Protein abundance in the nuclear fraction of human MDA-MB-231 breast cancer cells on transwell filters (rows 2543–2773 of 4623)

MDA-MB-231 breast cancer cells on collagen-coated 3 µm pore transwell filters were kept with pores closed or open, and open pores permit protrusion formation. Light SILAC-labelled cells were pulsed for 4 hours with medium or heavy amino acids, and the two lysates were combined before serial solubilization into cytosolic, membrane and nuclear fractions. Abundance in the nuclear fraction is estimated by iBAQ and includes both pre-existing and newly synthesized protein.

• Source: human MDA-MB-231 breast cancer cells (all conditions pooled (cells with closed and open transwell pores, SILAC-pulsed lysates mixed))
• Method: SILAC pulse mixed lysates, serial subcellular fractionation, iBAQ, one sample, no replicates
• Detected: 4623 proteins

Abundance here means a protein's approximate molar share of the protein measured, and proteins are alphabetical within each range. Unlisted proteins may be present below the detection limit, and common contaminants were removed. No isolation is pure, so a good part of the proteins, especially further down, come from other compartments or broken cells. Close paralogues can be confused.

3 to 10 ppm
{"Gene name": "ABHD11", "Protein": "sn-1-specific diacylglycerol lipase ABHD11", "Annotated in": "mitochondrion"}
{"Gene name": "ACBD3", "Protein": "Golgi resident protein GCP60", "Annotated in": "Golgi and mitochondrion"}
{"Gene name": "APLP2", "Protein": "Amyloid beta precursor like protein 2", "Annotated in": "cell membrane and nucleus"}
{"Gene name": "APOBEC3B/APOBEC3A", "Protein": "DNA dC->dU-editing enzyme APOBEC-3B", "Annotated in": "nucleus"}
{"Gene name": "ARAP1", "Protein": "Arf-GAP with Rho-GAP domain, ANK repeat and PH domain-containing protein 1", "Annotated in": "cytoplasm and Golgi"}
{"Gene name": "ARHGAP5", "Protein": "Rho GTPase-activating protein 5", "Annotated in": "cytoplasm and cell membrane"}
{"Gene name": "ARHGEF10", "Protein": "Rho guanine nucleotide exchange factor 10", "Annotated in": ""}
{"Gene name": "ARHGEF12", "Protein": "Rho guanine nucleotide exchange factor 12", "Annotated in": "cytoplasm and membrane"}
{"Gene name": "ARHGEF18", "Protein": "Rho guanine nucleotide exchange factor 18", "Annotated in": "cytoplasm and cytoskeleton"}
{"Gene name": "ARHGEF7", "Protein": "Rho guanine nucleotide exchange factor 7", "Annotated in": "cell junction and focal adhesion"}
{"Gene name": "ARMCX1", "Protein": "Armadillo repeat-containing X-linked protein 1", "Annotated in": "mitochondrion"}
{"Gene name": "ATG16L1", "Protein": "Autophagy-related protein 16-1", "Annotated in": "cytoplasm and preautophagosomal structure membrane"}
{"Gene name": "ATIC", "Protein": "Bifunctional purine biosynthesis protein ATIC", "Annotated in": "cytoplasm and cytosol"}
{"Gene name": "BCKDK", "Protein": "Branched-chain alpha-ketoacid dehydrogenase kinase", "Annotated in": "mitochondrion"}
{"Gene name": "BCL2L1", "Protein": "Bcl-2-like protein 1", "Annotated in": "mitochondrion and cytoplasmic vesicle"}
{"Gene name": "BDH1", "Protein": "D-beta-hydroxybutyrate dehydrogenase, mitochondrial", "Annotated in": "mitochondrion"}
{"Gene name": "BICD2", "Protein": "Protein bicaudal D homolog 2", "Annotated in": "Golgi and cytoplasm"}
{"Gene name": "BRMS1L", "Protein": "Breast cancer metastasis-suppressor 1-like protein", "Annotated in": "nucleus"}
{"Gene name": "BUD23", "Protein": "18S rRNA (guanine-N(7))-methyltransferase", "Annotated in": "nucleus and nucleoplasm"}
{"Gene name": "CASP8", "Protein": "Caspase-8", "Annotated in": "cytoplasm and nucleus"}
{"Gene name": "CCDC6", "Protein": "Coiled-coil domain-containing protein 6", "Annotated in": "cytoplasm and cytoskeleton"}
{"Gene name": "CCDC88A", "Protein": "Girdin", "Annotated in": "cell membrane and cytoplasm"}
{"Gene name": "CCDC9B", "Protein": "Coiled-coil domain-containing protein 9B", "Annotated in": ""}
{"Gene name": "CCNT1", "Protein": "Cyclin-T1", "Annotated in": "nucleus"}
{"Gene name": "CD276", "Protein": "CD276 antigen", "Annotated in": "membrane"}
{"Gene name": "CD46", "Protein": "Membrane cofactor protein", "Annotated in": "cytoplasmic vesicle and secretory vesicle"}
{"Gene name": "CDC123", "Protein": "Translation initiation factor eIF2 assembly protein", "Annotated in": "cytoplasm"}
{"Gene name": "CDC23", "Protein": "Cell division cycle protein 23 homolog", "Annotated in": ""}
{"Gene name": "CDC40", "Protein": "Pre-mRNA-processing factor 17", "Annotated in": "nucleus"}
{"Gene name": "CDCA5", "Protein": "Sororin", "Annotated in": "nucleus and chromosome"}
{"Gene name": "CDK5", "Protein": "Cyclin-dependent kinase 5", "Annotated in": "cytoplasm and nucleus"}
{"Gene name": "CENPU", "Protein": "Centromere protein U", "Annotated in": "cytoplasm and nucleus"}
{"Gene name": "CHORDC1", "Protein": "Cysteine and histidine-rich domain-containing protein 1", "Annotated in": ""}
{"Gene name": "CIAO2A", "Protein": "Cytosolic iron-sulfur assembly component 2A", "Annotated in": "cytoplasm"}
{"Gene name": "CIP2A", "Protein": "Protein CIP2A", "Annotated in": "cytoplasm and chromosome"}
{"Gene name": "CIT", "Protein": "Citron Rho-interacting kinase", "Annotated in": "cytoplasm"}
{"Gene name": "CIZ1", "Protein": "Cip1-interacting zinc finger protein", "Annotated in": "nucleus"}
{"Gene name": "CKAP2L", "Protein": "Cytoskeleton-associated protein 2-like", "Annotated in": "cytoplasm and cytoskeleton"}
{"Gene name": "CLASP1", "Protein": "CLIP-associating protein 1", "Annotated in": "cytoplasm and cytoskeleton"}
{"Gene name": "CNOT1", "Protein": "CCR4-NOT transcription complex subunit 1", "Annotated in": "cytoplasm and p-body"}
{"Gene name": "CNOT9", "Protein": "CCR4-NOT transcription complex subunit 9", "Annotated in": "nucleus and cytoplasm"}
{"Gene name": "CORO7", "Protein": "Coronin-7", "Annotated in": "Golgi and cytoplasmic vesicle"}
{"Gene name": "CRTAP", "Protein": "Cartilage-associated protein", "Annotated in": "secreted and extracellular space"}
{"Gene name": "CSF1", "Protein": "Macrophage colony-stimulating factor 1", "Annotated in": "cell membrane and secreted"}
{"Gene name": "CTSA", "Protein": "Lysosomal protective protein", "Annotated in": "lysosome"}
{"Gene name": "CTSD", "Protein": "Cathepsin D", "Annotated in": "lysosome and melanosome"}
{"Gene name": "CUL3", "Protein": "Cullin-3", "Annotated in": "nucleus and Golgi"}
{"Gene name": "CUL4A", "Protein": "Cullin-4A", "Annotated in": ""}
{"Gene name": "CUSTOS", "Protein": "Protein CUSTOS", "Annotated in": "nucleus"}
{"Gene name": "CYRIB", "Protein": "CYFIP-related Rac1 interactor B", "Annotated in": "membrane and mitochondrion"}
{"Gene name": "DAP3", "Protein": "Small ribosomal subunit protein mS29", "Annotated in": "mitochondrion"}
{"Gene name": "DBNL", "Protein": "Drebrin-like protein", "Annotated in": "cytoplasm and cytoskeleton"}
{"Gene name": "DCPS", "Protein": "m7GpppX diphosphatase", "Annotated in": "cytoplasm and nucleus"}
{"Gene name": "DCTN5", "Protein": "Dynactin subunit 5", "Annotated in": "cytoplasm and cytoskeleton"}
{"Gene name": "DHX33", "Protein": "ATP-dependent RNA helicase DHX33", "Annotated in": "nucleus and nucleolus"}
{"Gene name": "DHX36", "Protein": "ATP-dependent DNA/RNA helicase DHX36", "Annotated in": "nucleus and cytoplasm"}
{"Gene name": "DLGAP5", "Protein": "Disks large-associated protein 5", "Annotated in": "nucleus and cytoplasm"}
{"Gene name": "DNAAF5", "Protein": "Dynein axonemal assembly factor 5", "Annotated in": "cytoplasm and dynein axonemal particle"}
{"Gene name": "DNAJC13", "Protein": "DnaJ homolog subfamily C member 13", "Annotated in": "early endosome and early endosome membrane"}
{"Gene name": "EFHD1", "Protein": "EF-hand domain-containing protein D1", "Annotated in": "mitochondrion"}
{"Gene name": "EIF2B1", "Protein": "Translation initiation factor eIF2B subunit alpha", "Annotated in": "cytoplasm and cytosol"}
{"Gene name": "EIF2B5", "Protein": "Translation initiation factor eIF2B subunit epsilon", "Annotated in": "cytoplasm and cytosol"}
{"Gene name": "ELP1", "Protein": "Elongator complex protein 1", "Annotated in": "cytoplasm and nucleus"}
{"Gene name": "EMC4", "Protein": "ER membrane protein complex subunit 4", "Annotated in": "endoplasmic reticulum"}
{"Gene name": "ERCC6L", "Protein": "DNA excision repair protein ERCC-6-like", "Annotated in": "chromosome and centromere"}
{"Gene name": "EXOC2", "Protein": "Exocyst complex component 2", "Annotated in": "midbody and midbody ring"}
{"Gene name": "EXOC3", "Protein": "Exocyst complex component 3", "Annotated in": "cytoplasm and perinuclear region"}
{"Gene name": "FBXL18", "Protein": "F-box/LRR-repeat protein 18", "Annotated in": ""}
{"Gene name": "GEMIN2", "Protein": "Gem-associated protein 2", "Annotated in": "nucleus and gem"}
{"Gene name": "GIGYF2", "Protein": "GRB10-interacting GYF protein 2", "Annotated in": ""}
{"Gene name": "GLG1", "Protein": "Golgi apparatus protein 1", "Annotated in": "Golgi and cytoplasm"}
{"Gene name": "GLIPR2", "Protein": "Golgi-associated plant pathogenesis-related protein 1", "Annotated in": "Golgi"}
{"Gene name": "GLS", "Protein": "Glutaminase kidney isoform, mitochondrial", "Annotated in": "mitochondrion and cytoplasm"}
{"Gene name": "GNA13", "Protein": "Guanine nucleotide-binding protein subunit alpha-13", "Annotated in": "cell membrane and melanosome"}
{"Gene name": "GNE", "Protein": "Bifunctional UDP-N-acetylglucosamine 2-epimerase/N-acetylmannosamine kinase", "Annotated in": "cytoplasm and cytosol"}
{"Gene name": "GPATCH8", "Protein": "G patch domain-containing protein 8", "Annotated in": ""}
{"Gene name": "GRB10", "Protein": "Growth factor receptor-bound protein 10", "Annotated in": "cytoplasm"}
{"Gene name": "GRHPR", "Protein": "Glyoxylate reductase/hydroxypyruvate reductase", "Annotated in": ""}
{"Gene name": "HAUS6", "Protein": "HAUS augmin-like complex subunit 6", "Annotated in": "cytoplasm and cytoskeleton"}
{"Gene name": "HOOK3", "Protein": "Protein Hook homolog 3", "Annotated in": "cytoplasm and cytoskeleton"}
{"Gene name": "HSDL1", "Protein": "Inactive hydroxysteroid dehydrogenase-like protein 1", "Annotated in": "mitochondrion"}
{"Gene name": "HTRA2", "Protein": "Serine protease HTRA2, mitochondrial", "Annotated in": "mitochondrion and endoplasmic reticulum"}
{"Gene name": "IDH3A", "Protein": "Isocitrate dehydrogenase [NAD] subunit alpha, mitochondrial", "Annotated in": "mitochondrion"}
{"Gene name": "INPPL1", "Protein": "Phosphatidylinositol 3,4,5-trisphosphate 5-phosphatase 2", "Annotated in": "cytoplasm and cytosol"}
{"Gene name": "INTS13", "Protein": "Integrator complex subunit 13", "Annotated in": "nucleus and cytoplasm"}
{"Gene name": "INTS5", "Protein": "Integrator complex subunit 5", "Annotated in": "nucleus and cytoplasm"}
{"Gene name": "IRF2BPL", "Protein": "Probable E3 ubiquitin-protein ligase IRF2BPL", "Annotated in": "nucleus"}
{"Gene name": "ISG15", "Protein": "Ubiquitin-like protein ISG15", "Annotated in": "cytoplasm and secreted"}
{"Gene name": "KCTD18", "Protein": "BTB/POZ domain-containing protein KCTD18", "Annotated in": ""}
{"Gene name": "LENG8", "Protein": "Leukocyte receptor cluster member 8", "Annotated in": ""}
{"Gene name": "LGALS3BP", "Protein": "Galectin-3-binding protein", "Annotated in": "secreted and extracellular space"}
{"Gene name": "LIMCH1", "Protein": "LIM and calponin homology domains-containing protein 1", "Annotated in": "cytoplasm and cytoskeleton"}
{"Gene name": "LRRC8A", "Protein": "Volume-regulated anion channel subunit LRRC8A", "Annotated in": "cell membrane and lysosome"}
{"Gene name": "MED1", "Protein": "Mediator of RNA polymerase II transcription subunit 1", "Annotated in": "nucleus"}
{"Gene name": "MED24", "Protein": "Mediator of RNA polymerase II transcription subunit 24", "Annotated in": "nucleus"}
{"Gene name": "MELTF", "Protein": "Melanotransferrin", "Annotated in": "cell membrane"}
{"Gene name": "METTL13", "Protein": "eEF1A lysine and N-terminal methyltransferase", "Annotated in": "cytoplasm and nucleus"}
{"Gene name": "MFF", "Protein": "Mitochondrial fission factor", "Annotated in": "mitochondrion and peroxisome"}
{"Gene name": "MGAT1", "Protein": "Alpha-1,3-mannosyl-glycoprotein 2-beta-N-acetylglucosaminyltransferase", "Annotated in": "Golgi and cytoplasm"}
{"Gene name": "MGAT2", "Protein": "Alpha-1,6-mannosyl-glycoprotein 2-beta-N-acetylglucosaminyltransferase", "Annotated in": "Golgi"}
{"Gene name": "MRPL13", "Protein": "Large ribosomal subunit protein uL13m", "Annotated in": "mitochondrion"}
{"Gene name": "MRPL2", "Protein": "Large ribosomal subunit protein uL2m", "Annotated in": "mitochondrion"}
{"Gene name": "MRPL34", "Protein": "Large ribosomal subunit protein bL34m", "Annotated in": "mitochondrion"}
{"Gene name": "MRPL55", "Protein": "Large ribosomal subunit protein mL55", "Annotated in": "mitochondrion"}
{"Gene name": "MRPL58", "Protein": "Large ribosomal subunit protein mL62", "Annotated in": "mitochondrion"}
{"Gene name": "MRPS11", "Protein": "Small ribosomal subunit protein uS11m", "Annotated in": "mitochondrion"}
{"Gene name": "MRPS30", "Protein": "Large ribosomal subunit protein mL65", "Annotated in": "mitochondrion"}
{"Gene name": "MRPS33", "Protein": "Small ribosomal subunit protein mS33", "Annotated in": "mitochondrion"}
{"Gene name": "MSH3", "Protein": "DNA mismatch repair protein Msh3", "Annotated in": ""}
{"Gene name": "MT2A", "Protein": "Metallothionein-2", "Annotated in": ""}
{"Gene name": "MTG1", "Protein": "Mitochondrial ribosome-associated GTPase 1", "Annotated in": "mitochondrion"}
{"Gene name": "MTX3", "Protein": "Metaxin-3", "Annotated in": "mitochondrion"}
{"Gene name": "MYLK", "Protein": "Myosin light chain kinase, smooth muscle", "Annotated in": "cytoplasm and cell projection"}
{"Gene name": "NCOR1", "Protein": "Nuclear receptor corepressor 1", "Annotated in": "nucleus"}
{"Gene name": "NDC80", "Protein": "Kinetochore protein NDC80 homolog", "Annotated in": "nucleus and chromosome"}
{"Gene name": "NDUFAF4", "Protein": "NADH dehydrogenase [ubiquinone] 1 alpha subcomplex assembly factor 4", "Annotated in": "mitochondrion and membrane"}
{"Gene name": "NDUFS6", "Protein": "NADH dehydrogenase [ubiquinone] iron-sulfur protein 6, mitochondrial", "Annotated in": "mitochondrion"}
{"Gene name": "NECTIN2", "Protein": "Nectin-2", "Annotated in": "cell membrane"}
{"Gene name": "NEDD1", "Protein": "Protein NEDD1", "Annotated in": "cytoplasm and cytoskeleton"}
{"Gene name": "NEPRO", "Protein": "Nucleolus and neural progenitor protein", "Annotated in": "nucleus and nucleolus"}
{"Gene name": "NIPSNAP2", "Protein": "Protein NipSnap homolog 2", "Annotated in": "mitochondrion"}
{"Gene name": "NKAP/NKAPL", "Protein": "NF-kappa-B-activating protein", "Annotated in": "nucleus"}
{"Gene name": "NMD3", "Protein": "60S ribosomal export protein NMD3", "Annotated in": "cytoplasm and nucleus"}
{"Gene name": "NNT", "Protein": "NAD(P) transhydrogenase, mitochondrial", "Annotated in": "mitochondrion"}
{"Gene name": "NUSAP1", "Protein": "Nucleolar and spindle-associated protein 1", "Annotated in": "cytoplasm and nucleus"}
{"Gene name": "NVL", "Protein": "Nuclear valosin-containing protein-like", "Annotated in": "nucleus and nucleoplasm"}
{"Gene name": "ORC2", "Protein": "Origin recognition complex subunit 2", "Annotated in": "nucleus"}
{"Gene name": "PACSIN3", "Protein": "Protein kinase C and casein kinase substrate in neurons protein 3", "Annotated in": "cytoplasm and cell membrane"}
{"Gene name": "PATL1", "Protein": "Protein PAT1 homolog 1", "Annotated in": "cytoplasm and p-body"}
{"Gene name": "PBXIP1", "Protein": "Pre-B-cell leukemia transcription factor-interacting protein 1", "Annotated in": "cytoplasm and cytoskeleton"}
{"Gene name": "PC", "Protein": "Pyruvate carboxylase, mitochondrial", "Annotated in": "mitochondrion"}
{"Gene name": "PCID2", "Protein": "PCI domain-containing protein 2", "Annotated in": "cytoplasm and nucleus"}
{"Gene name": "PDHX", "Protein": "Pyruvate dehydrogenase protein X component, mitochondrial", "Annotated in": "mitochondrion"}
{"Gene name": "PFDN2", "Protein": "Prefoldin subunit 2", "Annotated in": "nucleus and cytoplasm"}
{"Gene name": "PFDN6", "Protein": "Prefoldin subunit 6", "Annotated in": ""}
{"Gene name": "PHF1", "Protein": "PHD finger protein 1", "Annotated in": "nucleus and cytoplasm"}
{"Gene name": "PHF2", "Protein": "Lysine-specific demethylase PHF2", "Annotated in": "nucleus and nucleolus"}
{"Gene name": "PHGDH", "Protein": "D-3-phosphoglycerate dehydrogenase", "Annotated in": ""}
{"Gene name": "PHLDB2", "Protein": "Pleckstrin homology-like domain family B member 2", "Annotated in": "cytoplasm and cell cortex"}
{"Gene name": "PIGS", "Protein": "GPI-anchor transamidase component PIGS", "Annotated in": "endoplasmic reticulum"}
{"Gene name": "PLAT", "Protein": "Tissue-type plasminogen activator", "Annotated in": "secreted and extracellular space"}
{"Gene name": "PNPLA6", "Protein": "Patatin-like phospholipase domain-containing protein 6", "Annotated in": "endoplasmic reticulum"}
{"Gene name": "POGLUT1", "Protein": "Protein O-glucosyltransferase 1", "Annotated in": "endoplasmic reticulum"}
{"Gene name": "POLD3", "Protein": "DNA polymerase delta subunit 3", "Annotated in": "cytoplasm and nucleus"}
{"Gene name": "POLE3", "Protein": "DNA polymerase epsilon subunit 3", "Annotated in": "nucleus"}
{"Gene name": "POLR2G", "Protein": "DNA-directed RNA polymerase II subunit RPB7", "Annotated in": "nucleus"}
{"Gene name": "POSTN", "Protein": "Periostin", "Annotated in": "Golgi and secreted"}
{"Gene name": "POTEE/POTEF/POTEI", "Protein": "POTE ankyrin domain family member E", "Annotated in": ""}
{"Gene name": "PPP2R2A", "Protein": "Serine/threonine-protein phosphatase 2A 55 kDa regulatory subunit B alpha isoform", "Annotated in": ""}
{"Gene name": "PRDX4", "Protein": "Peroxiredoxin-4", "Annotated in": "cytoplasm and endoplasmic reticulum"}
{"Gene name": "PRPS2", "Protein": "Ribose-phosphate pyrophosphokinase 2", "Annotated in": ""}
{"Gene name": "PRRC2A", "Protein": "Protein PRRC2A", "Annotated in": "cytoplasm and nucleus"}
{"Gene name": "PTPN14", "Protein": "Tyrosine-protein phosphatase non-receptor type 14", "Annotated in": "cytoplasm and cytoskeleton"}
{"Gene name": "PUM2", "Protein": "Pumilio homolog 2", "Annotated in": "cytoplasm and cytoplasmic granule"}
{"Gene name": "PYGO2", "Protein": "Pygopus homolog 2", "Annotated in": "nucleus"}
{"Gene name": "QPCTL", "Protein": "Glutaminyl-peptide cyclotransferase-like protein", "Annotated in": "Golgi"}
{"Gene name": "QSOX2", "Protein": "Sulfhydryl oxidase 2", "Annotated in": "membrane and secreted"}
{"Gene name": "RAB11FIP1", "Protein": "Rab11 family-interacting protein 1", "Annotated in": "recycling endosome and cytoplasmic vesicle"}
{"Gene name": "RAB22A", "Protein": "Ras-related protein Rab-22A", "Annotated in": "endosome membrane and cell membrane"}
{"Gene name": "RAB2A", "Protein": "Ras-related protein Rab-2A", "Annotated in": "endoplasmic reticulum and melanosome"}
{"Gene name": "RAB3GAP1", "Protein": "Rab3 GTPase-activating protein catalytic subunit", "Annotated in": "cytoplasm and endoplasmic reticulum"}
{"Gene name": "RABGAP1", "Protein": "Rab GTPase-activating protein 1", "Annotated in": "cytoplasm and cytosol"}
{"Gene name": "RANBP9", "Protein": "Ran-binding protein 9", "Annotated in": "cytoplasm and nucleus"}
{"Gene name": "RAP1A", "Protein": "Ras-related protein Rap-1A", "Annotated in": "cell membrane and cytoplasm"}
{"Gene name": "RECQL", "Protein": "ATP-dependent DNA helicase Q1", "Annotated in": "nucleus"}
{"Gene name": "REEP3", "Protein": "Receptor expression-enhancing protein 3", "Annotated in": "endoplasmic reticulum"}
{"Gene name": "RELA", "Protein": "Transcription factor p65", "Annotated in": "nucleus and cytoplasm"}
{"Gene name": "RETSAT", "Protein": "All-trans-retinol 13,14-reductase", "Annotated in": "endoplasmic reticulum"}
{"Gene name": "RIT1", "Protein": "GTP-binding protein Rit1", "Annotated in": "cell membrane"}
{"Gene name": "RMDN3", "Protein": "Regulator of microtubule dynamics protein 3", "Annotated in": "mitochondrion and cytoplasm"}
{"Gene name": "RNASEH2A", "Protein": "Ribonuclease H2 subunit A", "Annotated in": "nucleus"}
{"Gene name": "RNF14", "Protein": "E3 ubiquitin-protein ligase RNF14", "Annotated in": "cytoplasm and nucleus"}
{"Gene name": "RPAP3", "Protein": "RNA polymerase II-associated protein 3", "Annotated in": ""}
{"Gene name": "RPP25L", "Protein": "Ribonuclease P protein subunit p25-like protein", "Annotated in": "nucleus"}
{"Gene name": "RWDD1", "Protein": "RWD domain-containing protein 1", "Annotated in": ""}
{"Gene name": "SAAL1", "Protein": "Protein SAAL1", "Annotated in": "nucleus"}
{"Gene name": "SARS2", "Protein": "Serine--tRNA ligase, mitochondrial", "Annotated in": "mitochondrion"}
{"Gene name": "SCML2", "Protein": "Sex comb on midleg-like protein 2", "Annotated in": "nucleus"}
{"Gene name": "SDHA", "Protein": "Succinate dehydrogenase [ubiquinone] flavoprotein subunit, mitochondrial", "Annotated in": "mitochondrion"}
{"Gene name": "SEC63", "Protein": "Translocation protein SEC63 homolog", "Annotated in": "endoplasmic reticulum"}
{"Gene name": "SLC30A9", "Protein": "Proton-coupled zinc antiporter SLC30A9, mitochondrial", "Annotated in": "mitochondrion and nucleus"}
{"Gene name": "SLC38A2", "Protein": "Sodium-coupled neutral amino acid symporter 2", "Annotated in": "cell membrane"}
{"Gene name": "SMARCD1", "Protein": "SWI/SNF-related matrix-associated actin-dependent regulator of chromatin subfamily D member 1", "Annotated in": "nucleus"}
{"Gene name": "SMC5", "Protein": "Structural maintenance of chromosomes protein 5", "Annotated in": "nucleus and chromosome"}
{"Gene name": "SMURF2", "Protein": "E3 ubiquitin-protein ligase SMURF2", "Annotated in": "nucleus and cytoplasm"}
{"Gene name": "SNX27", "Protein": "Sorting nexin-27", "Annotated in": "early endosome membrane and cytoplasm"}
{"Gene name": "SRGAP2", "Protein": "SLIT-ROBO Rho GTPase-activating protein 2", "Annotated in": "cell membrane and cell projection"}
{"Gene name": "SUPV3L1", "Protein": "ATP-dependent RNA helicase SUPV3L1, mitochondrial", "Annotated in": "nucleus and mitochondrion"}
{"Gene name": "SYNE1", "Protein": "Nesprin-1", "Annotated in": "nucleus and cytoplasm"}
{"Gene name": "TADA3", "Protein": "Transcriptional adapter 3", "Annotated in": "nucleus"}
{"Gene name": "TAF4", "Protein": "Transcription initiation factor TFIID subunit 4", "Annotated in": "nucleus"}
{"Gene name": "TAMM41", "Protein": "Phosphatidate cytidylyltransferase, mitochondrial", "Annotated in": "mitochondrion"}
{"Gene name": "TASOR", "Protein": "Protein TASOR", "Annotated in": "nucleus and chromosome"}
{"Gene name": "TBC1D9B", "Protein": "TBC1 domain family member 9B", "Annotated in": "membrane"}
{"Gene name": "TIMM29", "Protein": "Mitochondrial import inner membrane translocase subunit Tim29", "Annotated in": "mitochondrion"}
{"Gene name": "TMEM129", "Protein": "E3 ubiquitin-protein ligase TM129", "Annotated in": "endoplasmic reticulum"}
{"Gene name": "TMEM245", "Protein": "Transmembrane protein 245", "Annotated in": "membrane"}
{"Gene name": "TNIP1", "Protein": "TNFAIP3-interacting protein 1", "Annotated in": "cytoplasm and nucleus"}
{"Gene name": "TNPO2", "Protein": "Transportin-2", "Annotated in": "cytoplasm and nucleus"}
{"Gene name": "TP53BP2", "Protein": "Apoptosis-stimulating of p53 protein 2", "Annotated in": "cytoplasm and perinuclear region"}
{"Gene name": "TPP1", "Protein": "Tripeptidyl-peptidase 1", "Annotated in": "lysosome and melanosome"}
{"Gene name": "TRERF1", "Protein": "Transcriptional-regulating factor 1", "Annotated in": "nucleus"}
{"Gene name": "TRIM26", "Protein": "Tripartite motif-containing protein 26", "Annotated in": "cytoplasm and nucleus"}
{"Gene name": "TRIM38", "Protein": "E3 ubiquitin-protein ligase TRIM38", "Annotated in": "cytoplasm"}
{"Gene name": "TSPO", "Protein": "Translocator protein", "Annotated in": "mitochondrion"}
{"Gene name": "TTC27", "Protein": "Tetratricopeptide repeat protein 27", "Annotated in": ""}
{"Gene name": "TXLNG", "Protein": "Gamma-taxilin", "Annotated in": "nucleus and cytoplasm"}
{"Gene name": "UBE2C", "Protein": "Ubiquitin-conjugating enzyme E2 C", "Annotated in": ""}
{"Gene name": "UBE2E1", "Protein": "Ubiquitin-conjugating enzyme E2 E1", "Annotated in": "nucleus"}
{"Gene name": "UBTD1", "Protein": "Ubiquitin domain-containing protein 1", "Annotated in": ""}
{"Gene name": "UBXN6", "Protein": "UBX domain-containing protein 6", "Annotated in": "cytoplasm and cytosol"}
{"Gene name": "UIMC1", "Protein": "BRCA1-A complex subunit RAP80", "Annotated in": "nucleus"}
{"Gene name": "UPF2", "Protein": "Regulator of nonsense transcripts 2", "Annotated in": "cytoplasm and perinuclear region"}
{"Gene name": "USP36", "Protein": "Ubiquitin carboxyl-terminal hydrolase 36", "Annotated in": "nucleus and nucleolus"}
{"Gene name": "USP48", "Protein": "Ubiquitin carboxyl-terminal hydrolase 48", "Annotated in": "cytoplasm and nucleus"}
{"Gene name": "UTP20", "Protein": "Small subunit processome component 20 homolog", "Annotated in": "nucleus and nucleolus"}
{"Gene name": "VPS26C", "Protein": "Vacuolar protein sorting-associated protein 26C", "Annotated in": "endosome"}
{"Gene name": "WDR11", "Protein": "WD repeat-containing protein 11", "Annotated in": "cytoplasm and cytoskeleton"}
{"Gene name": "WDR55", "Protein": "WD repeat-containing protein 55", "Annotated in": "nucleus and nucleolus"}
{"Gene name": "WDR77", "Protein": "Methylosome protein WDR77", "Annotated in": "nucleus and cytoplasm"}
{"Gene name": "WIZ", "Protein": "Protein Wiz", "Annotated in": "nucleus"}
{"Gene name": "YME1L1", "Protein": "ATP-dependent zinc metalloprotease YME1L1", "Annotated in": "mitochondrion"}
{"Gene name": "YTHDF3", "Protein": "YTH domain-containing family protein 3", "Annotated in": "cytoplasm and cytosol"}
{"Gene name": "ZEB1", "Protein": "Zinc finger E-box-binding homeobox 1", "Annotated in": "nucleus"}
{"Gene name": "ZFAND3", "Protein": "AN1-type zinc finger protein 3", "Annotated in": ""}
{"Gene name": "ZGPAT", "Protein": "Zinc finger CCCH-type with G patch domain-containing protein", "Annotated in": "nucleus"}
{"Gene name": "ZMYM3", "Protein": "Zinc finger MYM-type protein 3", "Annotated in": "nucleus"}
{"Gene name": "ZMYND11", "Protein": "Zinc finger MYND domain-containing protein 11", "Annotated in": "nucleus and chromosome"}
{"Gene name": "ZNF280C", "Protein": "Zinc finger protein 280C", "Annotated in": "nucleus"}
{"Gene name": "ZNF512B", "Protein": "Zinc finger protein 512B", "Annotated in": "nucleus"}
{"Gene name": "ZRANB2", "Protein": "Zinc finger Ran-binding domain-containing protein 2", "Annotated in": "nucleus"}